RALA (Ras-related protein Ral-A) in Homo sapiens (entries 1 to 269 of 1076)

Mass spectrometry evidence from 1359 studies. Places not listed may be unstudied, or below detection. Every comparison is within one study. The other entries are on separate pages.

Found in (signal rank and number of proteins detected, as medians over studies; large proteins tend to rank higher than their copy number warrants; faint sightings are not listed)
bile duct; rank 160 of 4600 (1 study)
IMR-90 cells; rank 240 of 7500 (1 study)
anterior lens capsule; rank 220 of 5500 (1 study)
entorhinal cortex; rank 230 of 4800 (1 study)
HFE145 cells; rank 170 of 2400 (1 study)
white matter; rank 190 of 2600 (5 studies, 140 to 650)
temporal cortex; rank 280 of 4800 (2 studies, 150 to 410)
SCC-25 cells; rank 260 of 3300 (1 study)
lung endothelial cells; rank 420 of 8500 (1 study)
aortic endothelial cells; rank 380 of 6100 (2 studies, 230 to 530)
liver endothelial cells; rank 490 of 8400 (1 study)
CA1 region of hippocampus; rank 400 of 5300 (1 study)
liver sinusoidal endothelial cells; rank 460 of 6800 (1 study)
kidney endothelial cells; rank 510 of 8500 (1 study)
blood outgrowth endothelial cells; rank 510 of 8300 (1 study)
metastatic pancreatic ductal adenocarcinoma tumor; rank 490 of 7000 (1 study)
brain endothelial cells; rank 540 of 8500 (1 study)
proximal tubular epithelial cells; rank 470 of 6400 (1 study)
MKN45 cells; rank 290 of 2400 (1 study)
cerebral cortex; rank 460 of 5500 (5 studies, 360 to 930)
middle temporal gyrus; rank 350 of 3200 (1 study)
sensorimotor cortex; rank 350 of 3200 (1 study)
MDA-MB-415 cells; rank 400 of 4000 (1 study)
cultured adipocytes; rank 490 of 6000 (1 study)
valve interstitial cells; rank 560 of 7600 (1 study)
brainstem; rank 410 of 4000 (1 study)
N/TERT-1 keratinocytes; rank 540 of 6900 (1 study)
endothelial colony forming cells; rank 590 of 8300 (1 study)
brain; rank 460 of 4700 (5 studies, 370 to 730)
trigeminal ganglion; rank 320 of 2300 (1 study)
cardiac endothelial cells; rank 640 of 8400 (1 study)
skin mast cells; rank 390 of 2900 (1 study)
sputum; rank 370 of 2600 (1 study)
HUVEC; rank 540 of 5400 (6 studies, 240 to 1200)
hepatic stellate cells; rank 600 of 6400 (1 study)
adipose tissue mast cells; rank 410 of 3000 (1 study)
hTERT-BJ-5ta fibroblasts; rank 370 of 2300 (1 study)
hippocampus; rank 500 of 4100 (4 studies, 290 to 810)
induced hepatocytes; rank 600 of 5900 (1 study)
substantia nigra; rank 440 of 3200 (4 studies, 350 to 530)
keratinocytes; rank 510 of 4100 (6 studies, 270 to 1400)
SK-MEL-147 cells; rank 750 of 8000 (1 study)
cardiac fibroblasts; rank 480 of 3200 (2 studies, 430 to 520)
HCC1937 cells; rank 540 of 4100 (1 study)
lung microvascular endothelial cells; rank 580 of 4600 (1 study)
myotubes; rank 520 of 3700 (2 studies)
HSC-6 cells; rank 500 of 3200 (1 study)
prefrontal cortex; rank 620 of 5000 (2 studies, 420 to 820)
umbilical vein endothelial cells; rank 570 of 4100 (6 studies, 280 to 1200)
LGG275 astrocytoma cells; rank 660 of 5300 (1 study)
iPSC-derived neurons; rank 740 of 6600 (5 studies, 340 to 850)
SF188 cells; rank 480 of 2800 (1 study)
high-grade glioma; rank 540 of 3500 (2 studies, 530 to 550)
HK-2 cells (Homo sapiens with Severe acute respiratory syndrome coronavirus 2); rank 610 of 4300 (1 study)
endothelial cells; rank 490 of 2700 (2 studies, 350 to 630)
blood; rank 560 of 3400 (1 study)
iPSC-derived cardiomyocyte differentiation culture; rank 630 of 4400 (1 study)
colon goblet cells; rank 800 of 6800 (1 study)
adipose-derived stem cells; rank 550 of 3100 (1 study)
NUGC-4 cells; rank 480 of 2300 (1 study)
frontal cortex; rank 610 of 3700 (5 studies, 440 to 1000)
SK-N-SH cells (Homo sapiens with Severe acute respiratory syndrome coronavirus 2); rank 680 of 4600 (1 study)
2-cell embryo; rank 790 of 6100 (1 study)
semen; rank 430 of 1800 (1 study)
A431 cells; rank 910 of 7900 (3 studies, 830 to 2200)
BT-20 cells; rank 800 of 6000 (2 studies, 560 to 1000)
bronchial epithelial cells (Homo sapiens with Severe acute respiratory syndrome-related coronavirus); rank 770 of 5400 (1 study)
dermal lymphatic endothelial cells; rank 710 of 4600 (1 study)
Calu-3 cells; rank 900 of 7400 (2 studies, 530 to 1300)
neural stem cells; rank 960 of 8400 (2 studies, 900 to 1000)
differentiated neural progenitor cells; rank 810 of 5900 (1 study)
hippocampal graft (Homo sapiens with Mus musculus); rank 940 of 7600 (1 study)
COR-L24 cells; rank 1000 of 8500 (1 study)
coronary artery endothelial cells; rank 680 of 3900 (4 studies, 660 to 2300)
bronchial epithelial cells (Homo sapiens with Severe acute respiratory syndrome coronavirus 2); rank 800 of 5400 (1 study)
perirhinal cortex; rank 780 of 4900 (1 study)
iPSC-derived midbrain dopaminergic neurons; rank 930 of 6800 (2 studies, 820 to 1000)
cardiac microtissue; rank 650 of 3300 (1 study)
pluripotent stem cells; rank 850 of 5600 (1 study)
oral squamous cell carcinoma; rank 770 of 4600 (1 study)
Huh7 cells (Homo sapiens with Severe acute respiratory syndrome coronavirus 2); rank 880 of 5900 (2 studies, 760 to 1000)
internal thoracic artery endothelial cells; rank 630 of 3000 (1 study)
RH36 cells; rank 750 of 4300 (1 study)
myoblasts (Homo sapiens with Zika virus); rank 670 of 3300 (1 study)
luminal progenitor cells; rank 890 of 5800 (1 study)
cerebellum; rank 710 of 3700 (5 studies, 290 to 1500)
CuFi-5 cells; rank 710 of 3700 (1 study)
occipital cortex; rank 730 of 3800 (1 study)
brain microvascular endothelial cells; rank 820 of 4900 (5 studies, 500 to 1000)
microglia; rank 1000 of 7200 (1 study)
myoblasts; rank 690 of 3400 (1 study)
frontal lobe; rank 660 of 3000 (1 study)
low-grade serous ovarian carcinoma cell lines; rank 900 of 5500 (1 study)
jejunal enterocytes; rank 960 of 6200 (1 study)
CaOV3 cells; rank 870 of 5000 (1 study)
HSMM-C3 cells; rank 790 of 4100 (1 study)
midbrain organoids; rank 810 of 4400 (2 studies, 520 to 1100)
cerebral organoids; rank 970 of 6100 (6 studies, 640 to 1200)
dentate gyrus; rank 870 of 4900 (1 study)
T47D cells; rank 810 of 4300 (8 studies, middle half 700 to 2500)
epidermal keratinocytes; rank 680 of 2900 (3 studies, 670 to 990)
cardiac organoids; rank 880 of 5000 (2 studies, 310 to 1500)
temporal lobe; rank 770 of 3800 (1 study)
teratoma; rank 740 of 3400 (1 study)
293T cells (Homo sapiens with Severe acute respiratory syndrome coronavirus 2); rank 1100 of 7600 (1 study)
ARPE-19 cells; rank 1000 of 6600 (2 studies, 880 to 1200)
143B cells; rank 860 of 4500 (1 study)
OV231 cells; rank 1100 of 7200 (1 study)
mobilized peripheral blood CD34+ cells; rank 1200 of 8300 (1 study)
dorsolateral prefrontal cortex; rank 690 of 2800 (1 study)
esophageal epithelium; rank 650 of 2500 (1 study)
circulating osteoprogenitor cells; rank 690 of 2900 (1 study)
RCC4 cells; rank 1000 of 6300 (1 study)
subcutaneous adipose tissue; rank 730 of 3100 (4 studies, 220 to 1500)
glioblastoma cells; rank 790 of 3600 (7 studies, 430 to 2200)
ovary; rank 800 of 3600 (2 studies, 520 to 1100)
iPSC-derived cardiac cells; rank 1100 of 6800 (1 study)
retina; rank 860 of 4100 (2 studies, 790 to 940)
differentiated SH-SY5Y cells; rank 490 of 1300 (1 study)
NCI-H292 cells; rank 610 of 2000 (1 study)
H441 cells; rank 1200 of 7600 (3 studies, 980 to 2600)
NCI-H1975 cells; rank 1000 of 5500 (2 studies, 810 to 1200)
PEO1 cells; rank 1100 of 6300 (1 study)
thoracic aorta; rank 1100 of 6800 (1 study)
adipocytes; rank 840 of 3700 (2 studies, 530 to 1100)
patient-derived glioblastoma cells; rank 880 of 4100 (1 study)
HaCaT cells; rank 870 of 3900 (7 studies, 330 to 1800)
germinal vesicle oocytes; rank 1100 of 6000 (1 study)
SCC61 cells; rank 800 of 3300 (1 study)
3D intestinal model; rank 460 of 1100 (1 study)
BLM cells; rank 1200 of 7700 (1 study)
craniopharyngioma; rank 840 of 3600 (1 study)
HFF-1 cells (Homo sapiens with Human betaherpesvirus 5); rank 1000 of 5100 (1 study)
iPSC-derived cardioids; rank 960 of 4600 (1 study)
Merkel cell carcinoma xenograft tumor (Homo sapiens with Mus musculus); rank 1500 of 11000 (1 study)
peripheral blood leukocytes; rank 910 of 4100 (1 study)
hepatocyte-like cells; rank 820 of 3300 (1 study)
Huh7 cells (Homo sapiens with MERS coronavirus); rank 1200 of 6900 (1 study)
Ewing sarcoma cells; rank 1200 of 7300 (1 study)
jejunal enteroids; rank 1200 of 6700 (1 study)
OVCAR-3 cells; rank 1200 of 7300 (3 studies, 610 to 1300)
MUTZ-3 cells; rank 940 of 4200 (1 study)
3D intestinal model (Homo sapiens with Entamoeba histolytica); rank 510 of 1200 (1 study)
KGN cells; rank 930 of 4100 (3 studies, 690 to 1500)
SU.86.86 cells; rank 1300 of 7900 (1 study)
MFM223 and MDA-MB-231 cells; rank 1200 of 6900 (1 study)
kidney tubular epithelial cells; rank 1400 of 9200 (1 study)
patient-derived tumoroids; rank 1200 of 6600 (1 study)
MD55A3 cells; rank 1300 of 7700 (1 study)
H4 cells; rank 1000 of 5100 (1 study)
iris; rank 770 of 2800 (1 study)
tumor; rank 1200 of 6200 (1 study)
stem cell-derived cerebral organoids; rank 1100 of 5600 (1 study)
AsPC-1 cells; rank 1200 of 6700 (1 study)
gingival epithelial cells; rank 500 of 1100 (1 study)
bronchial epithelial cells; rank 900 of 3700 (3 studies, 870 to 1100)
myocardium; rank 1200 of 6000 (1 study)
SK-N-SH cells; rank 860 of 3300 (1 study)
adrenal gland; rank 1200 of 6300 (3 studies, 630 to 2000)
cerebellar cortex; rank 580 of 1500 (1 study)
glioma stem cells; rank 1300 of 7000 (3 studies, 470 to 2100)
articular chondrocytes; rank 1300 of 7200 (1 study)
lymph node perfusate; rank 580 of 1500 (1 study)
WM239A cells; rank 1300 of 7200 (1 study)
HT-1080 cells; rank 1100 of 5000 (5 studies, 650 to 2700)
KYSE-270 cells; rank 1400 of 8300 (1 study)
premotor cortex; rank 910 of 3700 (1 study)
embryonic stem cells; rank 1300 of 7100 (6 studies, 660 to 2700)
coronary artery smooth muscle cells; rank 910 of 3600 (2 studies, 800 to 1000)
intrahepatic cholangiocarcinoma cell lines; rank 790 of 2700 (1 study)
skin fibroblasts; rank 1000 of 4300 (8 studies, middle half 910 to 1300)
muscle-tendon tissue; rank 840 of 3000 (1 study)
iPSC-derived midbrain progenitor cells; rank 1300 of 6700 (1 study)
breast; rank 1000 of 4200 (4 studies, 770 to 2900)
ovarian tumor; rank 1300 of 7300 (3 studies, 770 to 1700)
3D bone model; rank 890 of 3300 (1 study)
leukemic stem/progenitor cells; rank 1400 of 7800 (1 study)
SGBS preadipocytes; rank 790 of 2600 (1 study)
Huh7 cells; rank 1300 of 7200 (11 studies, middle half 870 to 1800)
LN-18 cells; rank 740 of 2300 (1 study)
Calu-3 cells (Homo sapiens with Severe acute respiratory syndrome coronavirus 2); rank 1300 of 7400 (4 studies, 660 to 1500)
podocytes; rank 810 of 2700 (2 studies, 740 to 870)
testicular peritubular cells; rank 540 of 1200 (1 study)
cholangiocytes; rank 1400 of 7500 (1 study)
293T cells; rank 1200 of 5400 (2 studies, 1100 to 1300)
iPSC-derived skeletal muscle cells; rank 540 of 1200 (1 study)
gastric cancer cell lines; rank 1400 of 7500 (1 study)
NCI-H660 cells; rank 1500 of 9500 (1 study)
WI-38 cells; rank 800 of 2500 (1 study)
dermal fibroblasts; rank 1200 of 5300 (10 studies, middle half 840 to 1400)
hCMEC/D3 cells; rank 1200 of 5500 (2 studies, 1100 to 1200)
U1 cells (Homo sapiens with Human immunodeficiency virus 1); rank 1300 of 6400 (1 study)
imBMEP-A cells; rank 950 of 3500 (1 study)
Ewing sarcoma xenograft tumors (Homo sapiens with Mus musculus); rank 1200 of 5600 (1 study)
iPSC-derived cardiomyocytes; rank 1300 of 6000 (7 studies, 690 to 3500)
skeletal muscle fibers; rank 710 of 1900 (6 studies, 390 to 1400)
intracellular in epithelial cells (Pseudomonas aeruginosa with Homo sapiens); rank 1100 of 4200 (1 study)
brain parenchyma; rank 390 of 570 (1 study)
SK-N-SH cells (Homo sapiens with West Nile virus); rank 920 of 3200 (1 study)
KM12 cells; rank 1200 of 5500 (2 studies, 920 to 1500)
Ishikawa cells; rank 1200 of 5400 (2 studies, 1100 to 1300)
SW1990 cells; rank 1400 of 7000 (1 study)
Purkinje cells; rank 960 of 3400 (1 study)
EBC-1 cells; rank 1200 of 5000 (2 studies, 810 to 1500)
SK-N-SH cells (Homo sapiens with Japanese encephalitis virus); rank 940 of 3200 (1 study)
HMEC-1 cells; rank 970 of 3300 (1 study)
iPSC-derived astrocytes; rank 1400 of 6800 (4 studies, 1100 to 3100)
peripheral blood mononuclear cells; rank 1300 of 6300 (3 studies, 1200 to 2800)
bone marrow mesenchymal progenitor cells; rank 990 of 3500 (1 study)
pancreatic ductal adenocarcinoma xenograft (Homo sapiens with Mus musculus); rank 890 of 2800 (1 study)
NT2-D1 cells; rank 1200 of 4800 (1 study)
brainstem organoids; rank 930 of 3000 (1 study)
HFFF2 cells (Homo sapiens with Human betaherpesvirus 5); rank 1400 of 6800 (1 study)
amniotic fluid cells; rank 800 of 2200 (2 studies, 590 to 1000)
TIG-3 cells; rank 1400 of 6700 (1 study)
WPMY-1 cells; rank 940 of 3100 (1 study)
786-O cells; rank 630 of 1400 (2 studies, 310 to 950)
HFF-1 cells; rank 1200 of 4700 (4 studies, 300 to 1800)
placental villi; rank 980 of 3200 (1 study)
urothelial tumor cells; rank 1100 of 3700 (1 study)
SK-HEP-1 cells; rank 1000 of 3600 (1 study)
Huh7 cells (Homo sapiens with SARS coronavirus); rank 1400 of 6500 (1 study)
red blood cells; rank 460 of 690 (4 studies, 150 to 610)
MDA-MB-436 cells; rank 710 of 1600 (1 study)
skin organoid epidermis; rank 1500 of 7100 (1 study)
glioblastoma primary cells; rank 980 of 3200 (1 study)
jejunal mucosa; rank 1400 of 6400 (1 study)
gingival fibroblasts (Homo sapiens with Human alphaherpesvirus 1); rank 1300 of 5200 (1 study)
induced neurons; rank 1400 of 5900 (5 studies, 560 to 3000)
AC16 cells (Homo sapiens with Severe acute respiratory syndrome coronavirus 2); rank 1200 of 4400 (1 study)
lung alveoli; rank 730 of 1700 (1 study)
HAP1 cells; rank 1500 of 7000 (10 studies, middle half 1200 to 1800)
esophagus; rank 820 of 2100 (5 studies, 280 to 1200)
HEL cells; rank 1300 of 5500 (1 study)
SK-N-BE(2) cells; rank 1500 of 6600 (2 studies, 540 to 2400)
iPSC-derived cortical neurons; rank 1300 of 5500 (2 studies, 1200 to 1400)
HaCaT cells (Homo sapiens with Human alphaherpesvirus 1); rank 1400 of 5800 (1 study)
MOLM-13 cells; rank 1400 of 5800 (3 studies, 1200 to 2400)
myospheres; rank 900 of 2500 (1 study)
BJ fibroblasts; rank 900 of 2500 (1 study)
SW480 and SW620 cells; rank 1100 of 3700 (1 study)
tumor pericytes; rank 1400 of 5600 (1 study)
melanoma tumor; rank 950 of 2700 (1 study)
pluripotent stem cell-derived neurons; rank 1200 of 4100 (1 study)
SH-SY5Y cells; rank 1600 of 7300 (14 studies, middle half 1200 to 1800)
telencephalic organoids; rank 1400 of 5900 (1 study)
glomeruli; rank 1100 of 3800 (2 studies, 760 to 1500)
A549 cells (Homo sapiens with Human adenovirus C serotype 5); rank 1400 of 5600 (1 study)
iPSC-derived microglia; rank 1300 of 4800 (4 studies, 790 to 3900)
JHOC-5 cells; rank 1500 of 6900 (2 studies, 770 to 2300)
SW480 cells; rank 1500 of 6700 (8 studies, middle half 1100 to 2300)
U-87 MG cells; rank 1300 of 5200 (4 studies, 1100 to 1700)
H1975 cells; rank 1000 of 3000 (1 study)
macrophages; rank 1100 of 3600 (2 studies, 1000 to 1200)
nasal epithelium ALI culture; rank 1200 of 4300 (1 study)
granulosa cells; rank 1200 of 4000 (4 studies, 800 to 3200)
iPSC-derived macrophages; rank 1100 of 3700 (3 studies, 900 to 2000)
A375R cells; rank 1400 of 5600 (1 study)
pancreatic neuroendocrine neoplasm; rank 1600 of 7000 (1 study)
glioblastoma stem cells; rank 1000 of 2900 (2 studies, 370 to 1700)
22Rv1 cells; rank 1300 of 5100 (8 studies, middle half 930 to 1700)
LX-2 cells; rank 1600 of 7300 (2 studies, 840 to 2400)
nasal mucosa; rank 1200 of 4000 (1 study)
2102Ep cells; rank 1100 of 3200 (1 study)
colon; rank 1100 of 3500 (8 studies, middle half 930 to 1500)
RPMI-8226 cells; rank 1500 of 6200 (2 studies, 780 to 2200)
induced pluripotent stem cells; rank 1600 of 7000 (18 studies, middle half 990 to 2000)
ChiPS4 cells; rank 1200 of 3900 (1 study)
MCF10A cells; rank 1300 of 4900 (8 studies, middle half 950 to 1800)